Dog cerebrospinal fluid: extracellular-vesicle size-exclusion fraction 3 compared with later fraction 5 (1 to 199 of 597)

Cerebrospinal fluid was taken by cisternal puncture from dogs within an hour of euthanasia for unrelated reasons, and fluid from several dogs was pooled, with each replicate a separate pool. Each pool was concentrated on a 100 kDa ultrafiltration membrane and separated by size-exclusion chromatography. Large particles such as extracellular vesicles elute early, in fraction 3, while smaller soluble proteins and lipoprotein particles come off later, in fraction 5. The comparison shows which proteins travel with the vesicle-rich fraction and which stay with the free protein.

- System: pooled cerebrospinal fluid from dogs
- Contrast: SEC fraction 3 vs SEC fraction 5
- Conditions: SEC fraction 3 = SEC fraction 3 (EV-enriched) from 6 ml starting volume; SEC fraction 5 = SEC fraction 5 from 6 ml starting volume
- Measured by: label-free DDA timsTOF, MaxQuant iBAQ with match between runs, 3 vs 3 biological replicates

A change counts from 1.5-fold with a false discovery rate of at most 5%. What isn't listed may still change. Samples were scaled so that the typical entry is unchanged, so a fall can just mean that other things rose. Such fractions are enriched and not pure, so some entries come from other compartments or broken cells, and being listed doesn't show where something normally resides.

Of 1184 proteins compared, 338 were higher and 259 lower in “SEC fraction 3” than in “SEC fraction 5”.

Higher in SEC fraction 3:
- Calcium-transporting ATPase (ATP2B3) [A0A5F4C271] [580-fold, 2/2 agree]
- Transforming protein RhoA (RHOA) [P24406] [410-fold, 3/3 agree]
- Carbonic anhydrase (CA2) [F1PDY8] [330-fold, 3/3 agree]
- H1.4 linker histone, cluster member (H1-4) [J9P9U7] [220-fold, 2/2 agree]
- Annexin (ANXA6) [A0A5F4DAM8] [200-fold, 3/3 agree]
- Annexin (ANXA1) [F1P6B7] [190-fold, 2/2 agree]
- Solute carrier family 12 member 2 (SLC12A2) [F1P9W5] [150-fold, 3/3 agree]
- Profilin (PFN1) [F1Q3Y0] [140-fold, 2/2 agree]
- Heat shock protein beta-1 (HSPB1) [P42929] [140-fold, 3/3 agree]
- Guanine nucleotide-binding protein G(i) subunit alpha-2 (GNAI2) [P38400] [140-fold, 3/3 agree]
- Annexin A4 (ANXA4) [P50994] [130-fold, 3/3 agree]
- Dynein light chain roadblock (DYNLRB1) [E2R764] [130-fold, 2/2 agree]
- Calcyphosin (CAPS) [P10463] [120-fold, 3/3 agree]
- Triosephosphate isomerase (TPI1) [P54714] [120-fold, 3/3 agree]
- Uncharacterized protein (FABP5) [J9NWA8] [120-fold, 3/3 agree]
- Transgelin (TAGLN2) [F1P6P2] [120-fold, 2/2 agree]
- 2,3-cyclic-nucleotide 3-phosphodiesterase (CNP) [F1PYI3] [120-fold, 2/2 agree]
- Kinesin-like protein (KIF5B) [A0A5F4DDJ9] [120-fold, 3/3 agree]
- Ras homolog family member G (RHOG) [E2R020] [120-fold, 2/2 agree]
- Sodium/potassium-transporting ATPase subunit beta (ATP1B1) [J9P7J0] [110-fold, 3/3 agree]
- Uncharacterized protein (RAP1B) [A0A5F4C5K5] [110-fold, 3/3 agree]
- 2-phospho-D-glycerate hydro-lyase (LOC476315) [A0A5F4C4W3] [100-fold, 3/3 agree]
- Neuroplastin (NPTN) [A0A5F4DBA1] [100-fold, 3/3 agree]
- Heat shock protein family A (Hsp70) member 8 (HSPA8) [E2R0T6] [99-fold, 3/3 agree]
- Rab GDP dissociation inhibitor beta (GDI2) [O97556] [96-fold, 2/2 agree]
- F-actin-capping protein subunit alpha-2 (CAPZA2) [A0M8V0] [94-fold, 2/2 agree]
- Peroxiredoxin-1 (PRDX1) [A0A5F4CHG4] [93-fold, 2/2 agree]
- Ras-related protein Rab-7a (RAB7A) [P18067] [91-fold, 3/3 agree]
- Maillard deglycase (PARK7) [E2QS13] [90-fold, 3/3 agree]
- Chloride intracellular channel protein (CLIC4) [E2RGI4] [90-fold, 2/2 agree]
- Annexin (ANXA5) [A0A0F7RNT6] [89-fold, 3/3 agree]
- Chloride intracellular channel protein (CLIC6) [F1P740] [87-fold, 3/3 agree]
- GET3 [E2RSX0] [85-fold, 2/2 agree]
- Septin (SEPTIN7) [A0A5F4CTU1] [82-fold, 2/2 agree]
- Peptidyl-prolyl cis-trans isomerase (Q9MZD3) [81-fold, 3/3 agree]
- HRas proto-oncogene, GTPase (HRAS) [O62857] [81-fold, 2/2 agree]
- ADP ribosylation factor like GTPase 3 (ARL3) [E2RAG8] [77-fold, 2/2 agree]
- Potassium inwardly rectifying channel subfamily J member 13 (KCNJ13) [E2R7P4] [75-fold, 3/3 agree]
- Sorbitol dehydrogenase (SORD) [F1PXG0] [73-fold, 3/3 agree]
- 6-phosphofructokinase (PFKP) [A0A5F4C6S1] [72-fold, 2/2 agree]
- G protein subunit beta 4 (GNB4) [E2R2S8] [70-fold, 2/2 agree]
- Kinesin-like protein (KIF3A) [A0A5F4CMR7] [67-fold, 2/2 agree]
- 2-iminobutanoate/2-iminopropanoate deaminase (RIDA) [E2QS94] [65-fold, 2/2 agree]
- Macrophage-capping protein (CAPG) [E2R413] [64-fold, 3/3 agree]
- Intraflagellar transport 81 (IFT81) [J9PAJ3] [62-fold, 3/3 agree]
- Sodium/potassium-transporting ATPase subunit beta (ATP1B3) [F1Q0S2] [62-fold, 2/2 agree]
- Vesicle amine transport 1 like (VAT1L) [E2RQB8] [61-fold, 3/3 agree]
- Ubiquitin-ribosomal protein eL40 fusion protein (UBA52) [P63050] [60-fold, 3/3 agree]
- Phosphatidylinositol 4-kinase alpha (PI4KA) [F1PMC5] [60-fold, 3/3 agree]
- Sodium/potassium-transporting ATPase subunit alpha-1 (ATP1A1) [P50997] [59-fold, 3/3 agree]

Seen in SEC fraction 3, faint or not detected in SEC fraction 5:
- Cysteine-rich and transmembrane domain-containing protein 1 (CYSTM1) [E2R299] [3/3 replicates]
- G protein subunit beta 2 (GNB2) [E2RD95] [3/3 replicates]
- Aquaporin-1 (AQP1) [Q9N2J4] [3/3 replicates]
- Calpactin I light chain (S100A10) [E2RGM0] [3/3 replicates]
- Adipocyte-type fatty acid-binding protein (FABP4) [J9PB83] [3/3 replicates]
- Guanine nucleotide-binding protein G(s) subunit alpha (GNAS) [P63091] [3/3 replicates]
- Bone marrow stromal antigen 2 type 2 (BST2) [J9NVI2] [3/3 replicates]
- G protein subunit alpha i3 (GNAI3) [F1P6Q0] [3/3 replicates]
- Sodium- and chloride-dependent GABA transporter 2 (SLC6A12) [F6Y102] [3/3 replicates]
- Synaptosomal-associated protein (SNAP23) [E2R516] [3/3 replicates]
- Intraflagellar transport protein 57 homolog (IFT57) [F1P6B8] [3/3 replicates]
- Phospholipid scramblase (PLSCR3) [A0A5F4C4E6] [3/3 replicates]
- Myeloid associated differentiation marker (LOC100855913) [J9NYK7] [3/3 replicates]
- Chondrolectin (CHODL) [A0A5F4CYH0] [3/3 replicates]
- V-type proton ATPase subunit G 1 (ATP6V1G1) [Q5WR09] [3/3 replicates]
- Uncharacterized protein (LIN7C) [A0A5F4CI87] [3/3 replicates]
- RAP1A, member of RAS oncogene family (RAP1A) [E2R2M7] [3/3 replicates]
- Phosphoribosyl pyrophosphate synthetase 1 (PRPS1) [A0A5F4DFG9] [3/3 replicates]
- Stomatin (STOM) [B6F250] [3/3 replicates]
- PPP1R1B [A0A5F4D828] [3/3 replicates]
- Trans-1,2-dihydrobenzene-1,2-diol dehydrogenase (DHDH) [Q9TV68] [3/3 replicates]
- Mannose-6-phosphate isomerase (MPI) [A0A5F4CVT9] [3/3 replicates]
- RAB23, member RAS oncogene family (RAB23) [A0A5F4CET8] [3/3 replicates]
- Pyridoxal kinase (PDXK) [J9P5E0] [3/3 replicates]
- Intraflagellar transport protein 46 homolog (IFT46) [A0A5F4CIR7] [3/3 replicates]
- Family with sequence similarity 126 member A (FAM126A) [A0A5F4CG06] [3/3 replicates]
- Uncharacterized protein (DDT) [A0A5F4CN81] [3/3 replicates]
- Inorganic diphosphatase (PPA1) [F1PIJ6] [3/3 replicates]
- 40S ribosomal protein SA (RPSA) [J9JHJ2] [3/3 replicates]
- Calcium-transporting ATPase (ATP2B4) [F1PHQ7] [3/3 replicates]
- Tetratricopeptide repeat domain 7A (TTC7A) [A0A5F4CF76] [3/3 replicates]
- Uncharacterized protein (LRRC57) [F1PZU7] [3/3 replicates]
- Biliverdin reductase B (BLVRB) [E2QVU9] [3/3 replicates]
- Cytochrome b reductase 1 (CYBRD1) [J9P922] [3/3 replicates]
- Uncharacterized protein (PCBP2) [E2RCF9] [3/3 replicates]
- N-acetylglucosamine-1-phosphate transferase subunits alpha and beta (GNPTAB) [A0A5F4CBF9] [3/3 replicates]
- SH3 domain binding glutamate rich protein like 3 (SH3BGRL3) [A0A5F4CAM8] [3/3 replicates]
- A-kinase anchoring protein 7 (AKAP7) [A0A5F4C6Z6] [3/3 replicates]
- G protein subunit alpha o1 (GNAO1) [A0A5F4BSA6] [3/3 replicates]
- Small nuclear ribonucleoprotein Sm D3 (SNRPD3) [J9P8R0] [3/3 replicates]
- Uncharacterized protein (DCTN2) [A0A5F4BXQ5] [3/3 replicates]
- Inositol-1-monophosphatase (IMPA1) [J9P7W8] [3/3 replicates]
- Non-specific serine/threonine protein kinase (OXSR1) [E2RAI8] [3/3 replicates]
- Protein kinase cAMP-dependent type II regulatory subunit alpha (PRKAR2A) [E2RRD1] [3/3 replicates]
- Tetraspanin (CD151) [E2RPA8] [3/3 replicates]
- Receptor for retinol uptake STRA6 (STRA6) [J9NWI0] [3/3 replicates]
- Dystrobrevin (DTNA) [A0A5F4C4Z8] [3/3 replicates]
- CYFIP related Rac1 interactor B (CYRIB) [E2RCY1] [3/3 replicates]
- Receptor-type tyrosine-protein phosphatase alpha (PTPRA) [A0A5F4CJ28] [3/3 replicates]
- Carnosine dipeptidase 2 (CNDP2) [E2R134] [3/3 replicates]

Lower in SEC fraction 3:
- Fibrinogen C-terminal domain-containing protein (FCN2) [J9P7F7] [120-fold, 2/2 agree]
- Asparagine--tRNA ligase (NARS1) [E2QV97] [120-fold, 3/3 agree]
- Amine oxidase (AOC3) [A0A5F4C6Q3] [78-fold, 3/3 agree]
- Protein-tyrosine-phosphatase (PTPRF) [A0A5F4CYE2] [62-fold, 2/2 agree]
- Armadillo like helical domain containing 4 (ARMH4) [F1PMC6] [60-fold, 3/3 agree]
- Syndecan 4 (SDC4) [J9NZ79] [51-fold, 2/2 agree]
- Neurogenic locus notch homolog protein 1 (NOTCH1) [F1PDC7] [46-fold, 3/3 agree]
- Carboxyl ester lipase (CEL) [F1PHD0] [46-fold, 3/3 agree]
- Apolipoprotein A-II (APOA2) [E2RAK7] [43-fold, 3/3 agree]
- Delta-like protein (JAG1) [E2QUR0] [42-fold, 2/2 agree]
- Contactin 6 (CNTN6) [J9P263] [40-fold, 3/3 agree]
- Polypeptide N-acetylgalactosaminyltransferase (GALNT7) [F1PX34] [38-fold, 2/2 agree]
- Seizure related 6 homolog (SEZ6) [F1PM44] [37-fold, 3/3 agree]
- Carboxypeptidase D (CPD) [E2R830] [36-fold, 3/3 agree]
- Adhesion G protein-coupled receptor L1 (ADGRL1) [A0A5F4CX44] [32-fold, 2/2 agree]
- LDL receptor related protein 8 (LRP8) [F1Q170] [31-fold, 3/3 agree]
- Carboxylic ester hydrolase (ACHE) [E2RP98] [31-fold, 3/3 agree]
- Serum amyloid A protein (LOC102155886) [A0A5F4D168] [29-fold, 3/3 agree]
- Carboxylic ester hydrolase (BCHE) [F1PEN8] [28-fold, 3/3 agree]
- Follistatin like 3 (FSTL3) [F1Q1E3] [28-fold, 2/2 agree]
- Plexin B1 (PLXNB1) [E2RM56] [27-fold, 3/3 agree]
- CD93 molecule (CD93) [F1PCS8] [27-fold, 3/3 agree]
- Latent transforming growth factor beta binding protein 2 (LTBP2) [A0A5F4CTH7] [26-fold, 3/3 agree]
- Transmembrane protein 132C (TMEM132C) [F1PU22] [25-fold, 3/3 agree]
- Transferrin receptor protein 1 (TFRC) [Q9GLD3] [23-fold, 3/3 agree]
- Cathepsin B (CTSB) [E2R6Q7] [23-fold, 3/3 agree]
- Fibroblast growth factor receptor (FGFR4) [A0A5F4C078] [23-fold, 2/2 agree]
- Platelet glycoprotein Ib alpha chain (GP1BA) [Q28256] [22-fold, 2/2 agree]
- ADAMTS like 2 (ADAMTSL2) [E5D8I2] [22-fold, 3/3 agree]
- Integral membrane protein 2 (ITM2B) [F1PQ10] [20-fold, 3/3 agree]
- Uncharacterized protein (NOTCH2) [F1PS94] [20-fold, 3/3 agree]
- Solute carrier family 38 member 10 (SLC38A10) [F6X4P9] [19-fold, 3/3 agree]
- Ig-like domain-containing protein (J9P3L5) [18-fold, 3/3 agree]
- Laminin subunit gamma 3 (LAMC3) [J9P4V3] [18-fold, 3/3 agree]
- Integral membrane protein 2 (ITM2C) [A0A5F4CPT4] [18-fold, 2/2 agree]
- Coagulation factor XIII B chain (F13B) [F1Q041] [17-fold, 3/3 agree]
- Complement component 4 binding protein beta (C4BPB) [J9NYG8] [17-fold, 3/3 agree]
- SPARC-like protein 1 (SPARCL1) [E2RPF3] [17-fold, 3/3 agree]
- Mannose receptor C type 2 (MRC2) [F1PCT2] [17-fold, 3/3 agree]
- Beta-N-acetylhexosaminidase (HEXB) [K0J5K2] [17-fold, 3/3 agree]
- Adiponectin (APM1) [Q76C76] [16-fold, 3/3 agree]
- Dachsous cadherin-related 1 (DCHS1) [F6Y4F1] [15-fold, 2/2 agree]
- FAT atypical cadherin 1 (FAT1) [A0A5F4BVF0] [15-fold, 3/3 agree]
- Attractin (ATRN) [H2BF45] [15-fold, 2/2 agree]
- Alpha-mannosidase (MAN2B1) [F1PKB2] [15-fold, 3/3 agree]
- Hexose-6-phosphate dehydrogenase/glucose 1-dehydrogenase (H6PD) [A0A5F4C5N1] [15-fold, 3/3 agree]
- Hepatocyte growth factor activator serine proteases (HGFAC) [Q6QNF4] [15-fold, 3/3 agree]
- Serglycin (SRGN) [F6V440] [14-fold, 3/3 agree]
- Tenascin XB (TNXB) [J9PBD8] [14-fold, 3/3 agree]

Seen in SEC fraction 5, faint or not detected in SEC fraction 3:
- Insulin-like growth factor 1 (IGF1) [P33712] [3/3 replicates]
- Ig-like domain-containing protein (A0A5F4D3E6) [3/3 replicates]
- 5-hydroxyisourate hydrolase (E2R5E9) [3/3 replicates]
- Chromosome 12 C6orf120 homolog (C12H6orf120) [F1PR38] [3/3 replicates]
- Superoxide dismutase (SOD2) [A0A346M2B1] [3/3 replicates]
- Tripeptidyl-peptidase 1 (TPP1) [Q9XSB8] [3/3 replicates]
- Olfactomedin 1 (OLFM1) [J9P3T0] [3/3 replicates]
- FAM20A golgi associated secretory pathway pseudokinase (FAM20A) [F1Q2V7] [3/3 replicates]
- Sep15_SelM domain-containing protein (SELENOM) [A0A5F4C387] [3/3 replicates]
- O-fucosylpeptide 3-beta-N-acetylglucosaminyltransferase (MFNG) [E2RJI5] [3/3 replicates]
- L1 cell adhesion molecule (L1CAM) [A0A5F4CAA9] [3/3 replicates]
- Arylsulfatase A (ARSA) [Q32KI5] [3/3 replicates]
- Contactin 4 (CNTN4) [A0A5F4D769] [3/3 replicates]
- Endoglycan (PODXL2) [Q3HR32] [3/3 replicates]
- Cysteine rich secretory protein 2 (CRISP2) [A0A5F4CCD0] [3/3 replicates]
- Proteasome subunit beta (PSMB7) [E2RPC6] [3/3 replicates]
- Mast/stem cell growth factor receptor Kit (KIT) [O97799] [3/3 replicates]
- Peptide-O-fucosyltransferase (POFUT2) [A0A5F4DCB4] [3/3 replicates]
- Mannosidase endo-alpha like (MANEAL) [F1PZ73] [3/3 replicates]
- Asporin (ASPN) [E2RBW8] [3/3 replicates]
- Neuropilin (NRP1) [A0A5F4DB52] [3/3 replicates]
- NIF3-like protein 1 (NIF3L1) [E2RQI7] [3/3 replicates]
- Carboxypeptidase X, M14 family member 1 (CPXM1) [E2QSK4] [3/3 replicates]
- alpha-1,2-Mannosidase (LOC480667) [F1PY36] [3/3 replicates]
- Carbohydrate sulfotransferase (CHST10) [E2RF33] [3/3 replicates]
- Aminopeptidase (ERAP1) [E2R302] [3/3 replicates]
- Calcium/calmodulin-dependent protein kinase (CAMK2G) [A0A5F4BZ01] [3/3 replicates]
- Torsin (TOR1B) [F1PD54] [3/3 replicates]
- Beta-galactosidase (GLB1) [Q9TRY9] [3/3 replicates]
- Uncharacterized protein (LOC111094052) [J9NY71] [3/3 replicates]
- Hepatic triacylglycerol lipase (LIPC) [A0A5F4C6M3] [3/3 replicates]
- Beta-1,4-mannosyl-glycoprotein 4-beta-N-acetylglucosaminyltransferase (MGAT3) [J9NYE3] [3/3 replicates]
- Semaphorin 5A (SEMA5A) [A0A5F4DE29] [3/3 replicates]
- PITH domain containing 1 (PITHD1) [J9PAN4] [3/3 replicates]
- Dipeptidyl peptidase like 6 (DPP6) [A0A5F4DHY3] [3/3 replicates]
- Receptor protein-tyrosine kinase (EPHA7) [E2R7J5] [3/3 replicates]
- Alpha-1,4-N-acetylglucosaminyltransferase (A4GALT) [F1PS29] [3/3 replicates]
- Fibroblast activation protein alpha (FAP) [A0A5F4CCV9] [3/3 replicates]
- Macrophage scavenger receptor 1 (MSR1) [A0A5F4DJ06] [3/3 replicates]
- Hexosyltransferase (CHSY3) [J9P6P9] [3/3 replicates]
- Uncharacterized protein (FCGBP) [E2RH46] [3/3 replicates]
- Lysyl oxidase homolog (LOXL3) [A0A5F4CPA6] [3/3 replicates]
- C-type lectin domain containing 14A (CLEC14A) [F6UN84] [3/3 replicates]
- Uncharacterized protein (PCDHA13) [E2QUM2] [3/3 replicates]
- Neural EGFL like 1 (NELL1) [A0A5F4CMB8] [3/3 replicates]
- Procollagen C-endopeptidase enhancer 2 (PCOLCE2) [J9P7J2] [3/3 replicates]
- Sortilin related VPS10 domain containing receptor 3 (SORCS3) [F1PS95] [3/3 replicates]
- Plexin B3 (PLXNB3) [F1PXM6] [3/3 replicates]
- LDL receptor related protein 2 (LRP2) [A0A5F4DI74] [3/3 replicates]
- Receptor protein-tyrosine kinase (EGFR) [A0A5F4D104] [3/3 replicates]

Fraction 3 is rich in typical vesicle cargo: annexins A1, A4 and A6, small GTPases (RHOA, RHOG, RAP1B), G-protein subunits, HSPA8, profilin and SNAP23, together with choroid plexus and glial membrane proteins such as AQP1, SLC12A2, CNP and GPM6A. Fraction 5 instead carries secreted glycoproteins, shed receptor ectodomains, cholinesterases, apolipoprotein A-II and serum amyloid A. Size-exclusion separates fractions only partly, and the fluid was collected after death.